**VIT_13s0064g00970, ATP synthase subunit O, mitochondrial, Vitis vinifera [D7T300]**

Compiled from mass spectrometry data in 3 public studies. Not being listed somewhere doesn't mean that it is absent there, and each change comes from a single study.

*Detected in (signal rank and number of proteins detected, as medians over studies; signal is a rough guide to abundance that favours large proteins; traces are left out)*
leaf petiole (Vitis vinifera with Grapevine red blotch virus); rank 160 of 4000 (1 study)
leaf petiole; rank 170 of 3900 (1 study)
berry skin (Vitis vinifera with Vitis labrusca); rank 110 of 820 (1 study)
berry skin (Vitis vinifera with Vitis berlandieri with Vitis riparia); rank 180 of 1000 (1 study)
berry mesocarp; rank 220 of 1400 (1 study)
leaf (Vitis vinifera with Grapevine red blotch virus); rank 350 of 3000 (1 study)
leaf; rank 380 of 2900 (1 study)
young leaf; rank 370 of 2400 (1 study)
young leaf (Vitis vinifera with Grapevine red blotch virus); rank 380 of 2400 (1 study)
berry skin; rank 250 of 1000 (1 study)